Title: Tyrosine-protein phosphatase 10D (Ptp10D), Drosophila melanogaster

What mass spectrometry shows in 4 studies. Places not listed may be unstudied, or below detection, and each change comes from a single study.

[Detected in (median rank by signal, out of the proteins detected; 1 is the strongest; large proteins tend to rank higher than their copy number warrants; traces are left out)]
prepupa	rank 2900 of 6900 (1 study)
larva	rank 2800 of 5000 (1 study)
S2R+ cells	rank 2800 of 4200 (1 study)
head	rank 3400 of 5800 (2 studies, 2700 to 4100)